## Chst14, Carbohydrate sulfotransferase 14, Mus musculus

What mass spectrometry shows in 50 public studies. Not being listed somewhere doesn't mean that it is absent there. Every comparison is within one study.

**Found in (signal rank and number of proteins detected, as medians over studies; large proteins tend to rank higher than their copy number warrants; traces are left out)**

  J774A.1 cells (Mus musculus with Mycobacterium smegmatis) [rank 230 of 430 (1 study)]
  fibroblasts [rank 2500 of 7900 (1 study)]
  posterior presomitic mesoderm [rank 2800 of 7400 (1 study)]
  J774A.1 cells [rank 1900 of 3200 (2 studies, 260 to 3500)]
  hepatoma cells [rank 3300 of 8600 (1 study)]
  NIH-3T3 cells [rank 3000 of 6800 (1 study)]
  embryonic fibroblasts [rank 3200 of 6800 (13 studies, middle half 2700 to 3900)]
  calvarial osteoblasts [rank 2800 of 4800 (1 study)]
  liver endothelial cells [rank 2600 of 4100 (1 study)]
  MEF cells [rank 3100 of 5100 (1 study)]
  anterior presomitic mesoderm [rank 3800 of 7500 (1 study)]
  pericytes [rank 3100 of 5000 (1 study)]
  liver sinusoidal endothelial cells [rank 3800 of 6500 (1 study)]
  primary myoblasts [rank 3600 of 6000 (1 study)]
  skin fibroblasts [rank 3600 of 5400 (1 study)]
  bone marrow-derived macrophages [rank 3900 of 6300 (3 studies, 3700 to 4300)]
  somites [rank 4400 of 7500 (1 study)]
  cardiac outflow tract [rank 4200 of 6200 (1 study)]
  spinal cord macrophages [rank 4900 of 8400 (1 study)]
  RAW264.7 cells [rank 4200 of 6200 (1 study)]
  ML-1 cells [rank 4600 of 7100 (1 study)]
  glomeruli [rank 5500 of 9700 (1 study)]
  microglia [rank 5100 of 8500 (2 studies, 4900 to 5400)]
  B16-F10 cells [rank 5000 of 7400 (1 study)]
  Hepa 1-6 cells [rank 5200 of 7800 (1 study)]
  gonadal white adipocytes [rank 5300 of 7600 (1 study)]

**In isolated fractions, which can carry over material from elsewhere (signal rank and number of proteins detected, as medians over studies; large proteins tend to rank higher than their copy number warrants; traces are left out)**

  embryonic fibroblasts, culture medium [rank 150 of 820 (1 study)]
  MC38 cells, culture medium [rank 480 of 1800 (1 study)]

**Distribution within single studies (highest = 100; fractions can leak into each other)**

  fractions of 4T1 cells: motile vesicles 100, 2800 g pellet 48, blebbisomes 40, small extracellular vesicles 23, down to large extracellular vesicles 23

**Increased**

  conditioned medium of lethally irradiated mouse 3T3-J2 fibroblast feeder cells; low-quality vs standard-quality feeder layer, medium at 16 h: 3.9x (n=3)
  membrane fraction of bone marrow cells from INR leukemic mice co-cultured with bone marrow endothelial cells; Compound 27 Elovl1 inhibitor (7 days) vs vehicle: 1.7x (n=3)
  primary CD4+ T cells from mice transduced with an empty vector; CD3/CD28 activation for 48 h vs non-stimulated, empty vector: 2.2x (n=4)
  mouse embryonic fibroblasts and early iPSC colonies during reprogramming with Yamanaka factors; CYLD-deficient vs wild-type, day 3 of reprogramming: 2x (n=3)
  mouse embryonic fibroblasts and early iPSC colonies during reprogramming with Yamanaka factors; CYLD-deficient vs wild-type, day 4 of reprogramming: 1.6x (n=3)
  immortalised bone marrow-derived macrophages (iBMDM) from mice, control sgRNA; LPS (12 h) vs untreated: quantified only in WT LPS 12 h (n=4)
  cultured primary mouse mast cells; IL-4 and IL-33 vs untreated: 2.3x (n=4)
  cultured primary mouse mast cells; IgE, IL-4 and IL-33 vs untreated: 2.3x (n=4)
  pancreas of mice; cerulein-induced acute pancreatitis vs sham: quantified only in AP (n=6)

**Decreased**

  mouse embryonic fibroblasts and early iPSC colonies during reprogramming with Yamanaka factors; day 3 vs day 0 of reprogramming, wild-type: 4.5x (n=3)
  mouse embryonic fibroblasts and early iPSC colonies during reprogramming with Yamanaka factors; day 3 vs day 0 of reprogramming, CYLD-deficient: 2.8x (n=3)
  quiescent primary lung fibroblasts from mice, grown to confluence in culture; 450 mOsm/l medium vs 350 mOsm/l control, both at 37 °C: 2.2x (n=2)
  mouse MBEC4 brain microvascular endothelial cells; low arginine vs normal arginine medium, both with DMSO: 1.5x (n=3)
  mouse embryonic fibroblast (MEF) cells; osmotic stress (sucrose 450 mosm/L, 24 h) vs control medium, both mock transfected: 2.8x (n=5)
  mouse embryonic fibroblast (MEF) cells; osmotic stress (sucrose 450 mosm/L, 24 h) vs control medium, both Bpgm knockdown: 3.9x (n=5)
  allograft tumors of mouse melanoma cells grown in C57BL/6 mice; Ndufs4 knockout vs non-targeting control: 1.6x (n=4)
  conditioned medium of cultured pancreatic cancer cells derived from KPCP mouse tumors; BB94 vs DMSO: 1.5x (n=3)

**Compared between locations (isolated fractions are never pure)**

  extracellular vesicles from mouse 4T1 breast cancer cells; MoVes vs small EVs: 5x higher (n=3)
  extracellular vesicles from mouse 4T1 breast cancer cells; MoVes vs large EVs: 3.8x higher (n=3)